Title: Escherichia coli Ketol-acid reductoisomerase (NADP(+)) (ilvC)

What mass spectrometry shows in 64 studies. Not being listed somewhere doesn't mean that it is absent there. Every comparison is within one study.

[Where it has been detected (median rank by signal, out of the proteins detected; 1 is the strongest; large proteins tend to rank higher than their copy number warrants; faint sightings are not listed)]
cultured cells (Escherichia coli with Piromyces finnis) [#170 of 1600 (1 study)]
cultured cells [#240 of 1700 (54 studies, middle half 43 to 720)]
cultured cells (Escherichia coli with Escherichia virus T7) [#420 of 2700 (1 study)]
biofilm [#690 of 2100 (2 studies, 580 to 800)]
cultured cells (Escherichia coli with Escherichia phage hildybeyeler) [#1200 of 2400 (1 study)]
SNU-C5 cells (Homo sapiens with Escherichia coli) [#2700 of 9100 (1 study)]

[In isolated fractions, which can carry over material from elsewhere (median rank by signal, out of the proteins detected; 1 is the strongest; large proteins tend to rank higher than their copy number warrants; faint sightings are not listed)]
culture medium (Escherichia phage lambda with Escherichia coli) [#16 of 1500 (1 study)]
cultured cells, soluble fraction [#59 of 2100 (1 study)]
cultured cells, insoluble fraction [#180 of 2100 (1 study)]
cultured cells, protein aggregates [#290 of 2400 (1 study)]
cultured cells, soluble high molecular weight fraction [#370 of 1800 (1 study)]

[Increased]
Escherichia coli K-12 cells | norvaline added vs no addition, editing-deficient IleRS with clpB deletion | 1.5× (n=4)
Escherichia coli K-12 cells | norvaline added vs no addition, editing-deficient IleRS | 1.5× (n=4)
Escherichia coli W3110 Δrha cells carrying a rhamnose-inducible expression vector, grown in LB | periplasmic hGH production (Hbp signal peptide) vs empty vector | quantified only in Hbp-hGH (n=3)
Escherichia coli W3110 Δrha cells carrying a rhamnose-inducible expression vector, grown in LB | periplasmic hGH production (PhoA signal peptide) vs empty vector | quantified only in PhoA-hGH (n=3)
Escherichia coli MG1655 cultures grown to mid-log phase | relA spoT double mutant vs wild type | quantified only in relA spoT (n=3)
Escherichia coli K-12 DH5α cells grown in M9LB medium | early stationary phase vs exponential phase | 4.7× (n=3)
OOPS interphase (protein-RNA adducts) from UV-cross-linked Escherichia coli K-12 DH5α cells grown in M9LB medium | early stationary phase vs exponential phase | 2.1× (n=3)
Escherichia coli K-12 MG1655 cells grown in Gutnick minimal medium and nitrogen-starved for 24 h | hfq deletion vs wild type | 2.2× (n=3)
Escherichia coli K-12 MG1655 cultures | 5x rnpA49 amplification vs rnpA49 parent, both at 30 C | 5.7× (n=2)
human SNU-C5 colorectal cancer cells | EPEC-0 infection (2 h) vs uninfected | 5.4× (n=2)
human SNU-C5 colorectal cancer cells | EPEC-1 infection (2 h) vs uninfected | 28× (n=2)
human SNU-C5 colorectal cancer cells | EPEC-2 infection (2 h) vs uninfected | 16× (n=2)
human SNU-C5 colorectal cancer cells | EPEC-1 TirAA infection (2 h) vs uninfected | 33× (n=2)

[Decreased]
Escherichia coli BW25113 cultures | CP4-57 prophage deletion vs wild type, mid-log in LB | 2.4× (n=3)
Escherichia coli BW25113 cultures | ssrA deletion vs wild type, mid-log in LB | 2.7× (n=3)
Escherichia coli BW25113 cultures carrying the pMW118 vector | CP4-57 prophage deletion vs wild type, both with pMW118 vector | 2× (n=3)
Escherichia coli BW25113 cultures carrying the pMW118 vector | ssrA deletion vs wild type, both with pMW118 vector | 1.8× (n=3); this study has 2 more such comparisons
Escherichia coli K-12 cells | valine added vs no addition, editing-deficient IleRS with clpB deletion | 1.6× (n=4)
Escherichia coli K-12 cells | valine added vs no addition, editing-deficient IleRS | 1.8× (n=4)
Escherichia coli BW25113 total proteome | combined ettA, uup, yheS and ybiT deletion vs wild type | 1.9× (n=2)
Escherichia coli clinical strain B36 cells | human serum vs RPMI medium, 2 h | 2.7× (n=6)
Escherichia coli clinical strain MS14384 cells | human serum vs RPMI medium, 2 h | 3.2× (n=6)
Escherichia coli clinical strain MS14387 cells | human serum vs RPMI medium, 2 h | 2× (n=6)
Escherichia coli K-12 cells growing in LB | 90 min outgrowth vs stationary phase (0 min) | 13× (n=2)
Escherichia coli K-12 DH5α cells grown in M9LB medium | exponential phase vs lag phase | 2.2× (n=3)
Escherichia coli K-12 MG1655 cells grown in Gutnick minimal medium and nitrogen-starved for 24 h | sdsR deletion vs wild type | 3.3× (n=3)
Escherichia coli ATCC 25922 grown to early stationary phase in Mueller-Hinton broth | nitroxoline-resistant mutant M10 vs wild type | 3.2× (n=4)
Escherichia coli K-12 MG1655 cultures | lon E240K suppressor vs rnpA49 parent, both at 40 C | 1.8× (n=2)
Escherichia coli clinical isolate FI10 cultures in LB medium | recA deletion vs wild type, both treated with ciprofloxacin | 3.1× (n=6)
Escherichia coli clinical isolate FI14 cultures in LB medium | recA deletion vs wild type, both treated with ciprofloxacin | 2× (n=6)
Escherichia coli ATCC 25922 cells grown in LB to early stationary phase | corramycin (0.125x MIC) vs DMSO | 1.5× (n=4)
engineered formatotrophic Escherichia coli K4 strains | evolved K4Me1 vs K4e parental strain | 1.6× (n=3)
engineered formatotrophic Escherichia coli K4 strains | evolved K4Me2 vs K4e parental strain | 2× (n=3)
Escherichia coli BW25113 cells grown in M9 minimal medium | glucose plus casamino acids vs glucose only, wild type | 220× (n=3)
Escherichia coli BW25113 cells grown in M9 minimal medium | glucose plus casamino acids vs glucose only, argR deletion | 120× (n=3)
Escherichia coli cells grown in M9 minimal medium | glucose plus casamino acids vs glucose only, strain LY177 | 470× (n=3)
Escherichia coli BW25113 cells grown in Mueller Hinton broth, stationary phase | tolC ybjP double deletion vs wild type, stationary phase | 2.1× (n=3)
soluble fraction of E. coli delta metC cells grown in minimal medium to stationary phase | Resc4 expression vs natural metC expression | 4.5× (n=3)